## Metabolite changes in Plasmodium falciparum-infected red blood cells after atovaquone treatment

Magnetically purified red blood cells infected with Plasmodium falciparum 3D7 were treated for 2.5 hours with atovaquone at ten times its inhibitory concentration, or left untreated, and polar metabolites were compared by LC-MS. Atovaquone inhibits the parasite mitochondrial cytochrome bc1 complex; because the parasite's dihydroorotate dehydrogenase hands its electrons to this chain, and the parasite must make its own pyrimidines, the drug blocks pyrimidine synthesis.

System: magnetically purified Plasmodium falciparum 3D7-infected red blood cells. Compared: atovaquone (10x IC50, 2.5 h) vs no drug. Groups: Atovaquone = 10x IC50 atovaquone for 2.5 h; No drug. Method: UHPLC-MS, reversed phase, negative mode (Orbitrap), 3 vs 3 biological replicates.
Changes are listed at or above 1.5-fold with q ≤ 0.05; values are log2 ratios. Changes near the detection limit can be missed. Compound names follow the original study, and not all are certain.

Of 193 compounds compared, 6 were higher and 8 lower in “Atovaquone” than in “No drug”.

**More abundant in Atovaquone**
• Dihydroorotic acid	+3.8, 3/3 agree
• N-Carbamoylaspartic acid	+3.2, 3/3 agree
• Guanosine	+0.8, 3/3 agree
• Guanine	+0.7, 3/3 agree
• Xanthosine	+0.7, 3/3 agree
• dAMP	+0.6, 3/3 agree

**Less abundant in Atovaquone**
• UTP	-1.3, 3/3 agree
• S-Ribosylhomocysteine	-1.2, 3/3 agree
• dTTP	-1.1, 3/3 agree
• UDP	-1.1, 3/3 agree
• UMP	-0.9, 3/3 agree
• CTP	-0.9, 3/3 agree
• dTDP	-0.9, 3/3 agree
• Ascorbic acid	-0.6, 3/3 agree

The two metabolites just upstream of dihydroorotate dehydrogenase, dihydroorotic acid and N-carbamoylaspartic acid, rise most strongly. Downstream pyrimidine nucleotides such as UMP, UDP, UTP, CTP, dTDP and dTTP fall, which fits a block at that step.